CAR 14:1

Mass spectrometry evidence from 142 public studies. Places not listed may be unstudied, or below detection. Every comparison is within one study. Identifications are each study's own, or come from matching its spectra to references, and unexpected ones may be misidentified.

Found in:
  blood plasma (Homo sapiens)  24 studies
  liver (Mus musculus)  15 studies
  blood serum (Homo sapiens)  12 studies
  blood plasma (Mus musculus)  12 studies
  blood serum (Mus musculus)  8 studies
  heart (Mus musculus)  7 studies
  skeletal muscle (Mus musculus)  4 studies
  brain (Mus musculus)  4 studies
  cerebral cortex (Mus musculus)  4 studies
  feces (Homo sapiens)  3 studies
  hypothalamus (Mus musculus)  3 studies
  feces (Mus musculus)  3 studies
  kidney (Mus musculus)  3 studies
  lung (Mus musculus)  3 studies
  blood serum (Rattus norvegicus)  3 studies
  blood plasma (Rattus norvegicus)  3 studies
  urine (Homo sapiens)  2 studies
  blood (Homo sapiens)  2 studies
  soleus muscle (Mus musculus)  2 studies
  cecal contents (Mus musculus)  2 studies
  basal ganglia (Mus musculus)  2 studies
  cerebellum (Mus musculus)  2 studies
  hippocampus (Mus musculus)  2 studies
  medulla (Mus musculus)  2 studies
  midbrain (Mus musculus)  2 studies
  olfactory bulb (Mus musculus)  2 studies
  pons (Mus musculus)  2 studies
  thalamus (Mus musculus)  2 studies
  bone marrow-derived macrophages (Mus musculus)  2 studies
  hippocampus (Rattus norvegicus)  2 studies
  liver (Rattus norvegicus)  2 studies
  bulb (Allium sativum)  1 study
  blood serum (Bos taurus)  1 study
  embryo (Caenorhabditis elegans)  1 study
  duodenum (Canis lupus familiaris)  1 study
  ileum (Canis lupus familiaris)  1 study
  colon (Canis lupus familiaris)  1 study
  rectum (Canis lupus familiaris)  1 study
  larva (Danio rerio)  1 study
  skeletal muscle (Danio rerio)  1 study
  embryo (Danio rerio)  1 study
  fruit (Fragaria x ananassa)  1 study
  glioma neurospheres (Homo sapiens)  1 study
  GSC 8-11 cells (Homo sapiens)  1 study
  skeletal muscle (Homo sapiens)  1 study
  muscle (Homo sapiens)  1 study
  blood serum (Homo sapiens with Plasmodium falciparum)  1 study
  fibroblasts (Homo sapiens)  1 study
  platelets (Homo sapiens)  1 study
  liver (Homo sapiens)  1 study
  induced pluripotent stem cells (Homo sapiens)  1 study
  pluripotent stem cells (Homo sapiens)  1 study
  definitive endoderm (Homo sapiens)  1 study
  anterior foregut endoderm (Homo sapiens)  1 study
  lung progenitor cells (Homo sapiens)  1 study
  intestinal lumen (Homo sapiens)  1 study
  stool (Homo sapiens)  1 study
  superior frontal grey matter (Homo sapiens)  1 study
  superior frontal white matter (Homo sapiens)  1 study
  superior parietal grey matter (Homo sapiens)  1 study
  superior parietal white matter (Homo sapiens)  1 study
  thyroid (Homo sapiens)  1 study
  left ventricle (Homo sapiens)  1 study
  cerebrospinal fluid (Homo sapiens)  1 study
  BT-474 cells (Homo sapiens)  1 study
  CAL-120 cells (Homo sapiens)  1 study
  HCC1806 cells (Homo sapiens)  1 study
  Hs 578T cells (Homo sapiens)  1 study
  MCF7 cells (Homo sapiens)  1 study
  MDA-MB-231 cells (Homo sapiens)  1 study
  MDA-MB-468 cells (Homo sapiens)  1 study
  SUM159PT cells (Homo sapiens)  1 study
  A549 cells (Homo sapiens)  1 study
  HEK293T cells (Homo sapiens)  1 study
  red blood cells (Homo sapiens)  1 study
  clear cell renal cell carcinoma (Homo sapiens)  1 study
  kidney (Homo sapiens)  1 study
  MDS-L cells (Homo sapiens)  1 study
  leaf (Lactuca sativa)  1 study
  fruit (Malus domestica)  1 study
  brain (Mesocricetus auratus)  1 study
  adrenal gland (Mus musculus)  1 study
  brown adipose tissue (Mus musculus)  1 study
  ear skin (Mus musculus)  1 study
  eye (Mus musculus)  1 study
  testis (Mus musculus)  1 study
  CD8 T cells (Mus musculus)  1 study
  quadriceps muscle (Mus musculus)  1 study
  bone marrow (Mus musculus)  1 study
  nucleus accumbens (Mus musculus)  1 study
  cecal contents (Mus musculus with Clostridioides difficile)  1 study
  epididymal adipose tissue (Mus musculus)  1 study
  small intestine contents (Mus musculus)  1 study
  soft tissue sarcoma (Mus musculus)  1 study
  lung airways (Mus musculus)  1 study
  red blood cells (Mus musculus)  1 study
  duodenum (Mus musculus)  1 study
  skeletal muscle (tibialis anterior) (Mus musculus)  1 study
  skeletal muscle (upper arm) (Mus musculus)  1 study
  retina (Mus musculus)  1 study
  intestinal epithelial cells (Mus musculus)  1 study
  kidney epithelial cells (Mus musculus)  1 study
  blood CD8+ T cells (Mus musculus)  1 study
  blood serum (Mus musculus with Toxoplasma gondii)  1 study
  peripheral blood mononuclear cells (Mus musculus)  1 study
  spleen macrophages (Mus musculus)  1 study
  liver macrophages (Mus musculus)  1 study
  lung (Mus musculus with Mycobacterium tuberculosis)  1 study
  small intestine (Mus musculus)  1 study
  CD8 CAR-T cells (Mus musculus)  1 study
  inguinal adipose tissue (Mus musculus)  1 study
  perigonadal adipose tissue (Mus musculus)  1 study
  spleen (Mus musculus)  1 study
  liver tumor (Mus musculus)  1 study
  extensor digitorum longus muscle (Mus musculus)  1 study
  small cell lung cancer cells (Mus musculus)  1 study
  leaf (Ocimum basilicum)  1 study
  blood serum (Oncorhynchus mykiss)  1 study
  intestine (Rattus norvegicus)  1 study
  cortex (Rattus norvegicus)  1 study
  hypothalamus (Rattus norvegicus)  1 study
  gastrocnemius muscle (Rattus norvegicus)  1 study
  skeletal muscle (vastus lateralis) (Rattus norvegicus)  1 study
  heart (Rattus norvegicus)  1 study
  kidney (Rattus norvegicus)  1 study
  adrenal gland (Rattus norvegicus)  1 study
  colon (Rattus norvegicus)  1 study
  spleen (Rattus norvegicus)  1 study
  ovary (Rattus norvegicus)  1 study
  lung (Rattus norvegicus)  1 study
  small intestine (Rattus norvegicus)  1 study
  brown adipose tissue (Rattus norvegicus)  1 study
  white adipose tissue (Rattus norvegicus)  1 study
  vena cava (Rattus norvegicus)  1 study
  fruit (Solanum lycopersicum)  1 study
  feces (microbial community with Homo sapiens)  1 study

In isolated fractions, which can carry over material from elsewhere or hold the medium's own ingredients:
  endometrial mesenchymal stem cells, culture medium (Homo sapiens)  1 study
  skeletal muscle, mitochondria (Homo sapiens)  1 study
  BT-474 cells, culture medium (Homo sapiens)  1 study
  heart interstitial fluid, interstitial fluid (Mus musculus)  1 study
  kidney interstitial fluid, interstitial fluid (Mus musculus)  1 study
  liver interstitial fluid, interstitial fluid (Mus musculus)  1 study
  lung interstitial fluid, interstitial fluid (Mus musculus)  1 study
  kidney cortex, mitochondria (Rattus norvegicus)  1 study

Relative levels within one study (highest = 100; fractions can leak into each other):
  Mus musculus: heart 100, lung 16, kidney 12, liver 8
  Mus musculus: heart interstitial fluid interstitial fluid 100, kidney interstitial fluid interstitial fluid 31, lung interstitial fluid interstitial fluid 13, liver interstitial fluid interstitial fluid 7

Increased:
  plasma of adult male C57BL/6 mice fasted for 6 h | 4°C vs room temperature exposure for 6 h, fasted | 2.4× (n=20)
  serum of male student race walkers | immediately after race walking vs before exercise | 2.6× (n=19)
  serum of male student race-walking athletes | immediately after race walk vs before race walk | 2.4× (n=19)
  bone marrow of adult male C57BL/6J mice | high-fat diet vs normal diet | 1.7× (n=3)
  cecal contents of C57BL/6J mice | high-fat diet (placebo water) vs chow diet | 4.5× (n=3)
  cecal contents of 129S1/SvImJ mice | metronidazole vs placebo, both on high-fat diet | 12× (n=4)
  cecal contents of 129S1/SvImJ mice | vancomycin vs placebo, both on high-fat diet | 10× (n=4)
  cecal contents of C57BL/6J mice | metronidazole vs placebo, both on high-fat diet | 13× (n=4)
  cecal contents of C57BL/6J mice | vancomycin vs placebo, both on high-fat diet | 13× (n=4)
  feces of infants and young children | age 2 months vs birth | 1.5× (n=40)
  heart of adult female NSG mice | Fasnall (6 h) vs control | 2.2× (n=3)
  hepatic portal vein blood serum of aged male cynomolgus macaques | high-fat high-sugar diet vs chow diet control | 23× (n=3)
  liver of 8-10 week old male C57BL/6J mice | Fads2 knockout vs wild type | 3.8× (n=3)
  liver of male C57BL/6J mice | aged (112 weeks) vs young (8 weeks) | 2.3× (n=5)
  liver of female fetuses of C57BL/6JRj mice at gestation day 17 | maternal LPS (5 h) vs vehicle | 1.9× (n=8)
  liver of female fetuses of C57BL/6JRj mice at gestation day 17 | maternal LPS (12 h) vs vehicle | 2.3× (n=8)
  liver of adult female NSG mice | Fasnall (15 min) vs control | 2.1× (n=3)
  liver of adult female NSG mice | Fasnall (1 h) vs control | 3.3× (n=3)
  liver of adult female NSG mice | Fasnall (6 h) vs control | 2.9× (n=3)
  liver of aged mice vs liver of aged C57BL/6 mice | beta-thalassemia model vs wild type | 2.3× (n=9)
  liver of male obese-prone CD Sprague Dawley rats fed a high-fat/high-sucrose diet | GalNAc-siChREBP vs GalNAc-siCtrl | 2.9× (n=4)
  lung of adult female BALB/c mice | 4 weeks after Mycobacterium tuberculosis infection vs uninfected | 1.6× (n=6)
  lung of adult female BALB/c mice | 12 weeks after Mycobacterium tuberculosis infection vs uninfected | 2.2× (n=5)
  small cell lung cancer cells derived from Rb1/Trp53 floxed (RP) mouse tumours | ASCL1-high neuroendocrine floaters vs ASCL1-low non-neuroendocrine stickers | 2.6× (n=10)
  soleus muscle of mice | treated diabetic vs untreated diabetic | 2.1× (n=5)
  urine of adult humans | gallstone disease with Liver Qi Stagnation vs healthy | 1.5× (n=30)

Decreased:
  blood plasma of healthy adult volunteers | 4 h after GLA fat meal vs baseline | 2× (n=22)
  blood plasma of adult male F344 rats vs blood plasma of adult female F344 rats | male vs female, sedentary controls | 2× (n=5)
  serum of adult people | Crohn disease vs non-IBD controls | 3.5× (n=20)
  serum of children | Plasmodium falciparum malaria vs before infection | 2× (n=99)
  blood serum of mice | whole-body Slc25a45 knockout vs control, both after 72 h at 6 C | 1.8× (n=7)
  human BT-474 breast cancer cells | 5 uM TVB-2640 (24 h) vs DMSO control | 4.4× (n=3)
  human BT-474 breast cancer cells | 5 uM TVB-3166 (24 h) vs DMSO control | 2.9× (n=3)
  human BT-474 breast cancer cells (intracellular metabolites) | 5 uM Fasnall vs untreated | 1.8× (n=3)
  human BT-474 breast cancer cells (intracellular metabolites) | 40 uM Fasnall vs untreated | 2× (n=3)
  CD8 T cells purified from mice 7 days after bone marrow transplantation | graft-versus-host disease vs control | 3.7× (n=3)
  cecal contents of 129S6/SvEvTac mice | high-fat diet (placebo water) vs chow diet | 12× (n=4)
  feces of infants and young children | age 24 months vs birth | 17× (n=40)
  feces of female C57BL/6J mice bearing subcutaneous tumors | high-cellulose purified diet vs low-fiber purified diet, both with anti-PD-1 | 2.9× (n=6)
  feces of female C57BL/6J mice bearing subcutaneous tumors | high-cellulose purified diet with 1.9% inulin vs low-fiber purified diet, both with anti-PD-1 | 2.5× (n=6)
  feces of female C57BL/6J mice bearing subcutaneous tumors | high-cellulose purified diet with 8% inulin vs low-fiber purified diet, both with anti-PD-1 | 2.8× (n=6)
  human GSC 8-11 glioblastoma stem-like cells | ACADM knockdown (shACADM4) vs scrambled shRNA | 2.9× (n=4, technical repeats)
  human GSC 8-11 glioma stem cells | ACADM shRNA knockdown vs scrambled shRNA | 2.2× (n=4, technical repeats)
  hearts of seven-month-old male mice on a chow diet, fed | VLCAD knockout vs wild type, both on chow diet and fed | 3.9× (n=9)
  hearts of seven-month-old male mice on a high-fat diet, fasted 24 h | VLCAD knockout vs wild type, both on high-fat diet and fasted | 3.3× (n=10)
  liver of adult mice | iron dextran infusion vs saline infusion, without irradiation | 2.3× (n=4)
  skeletal muscle biopsies from obese adults | high vs low adipose fatty acid release rate | 2.7× (n=8)

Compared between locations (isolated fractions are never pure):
  Homo sapiens | ccRCC tumour vs adjacent normal kidney, both sampled intraoperatively in vivo | 2.4× lower (n=5)
  Mus musculus | kidney vs heart | 11× lower (n=8)
  Mus musculus interstitial fluid | kidney vs heart interstitial fluid | 4× lower (n=8)
  Mus musculus | liver vs heart | 16× lower (n=8)
  Mus musculus interstitial fluid | liver vs heart interstitial fluid | 21× lower (n=8)
  Mus musculus | lung vs heart | 6.1× lower (n=7)
  Mus musculus interstitial fluid | lung vs heart interstitial fluid | 5.2× lower (n=8)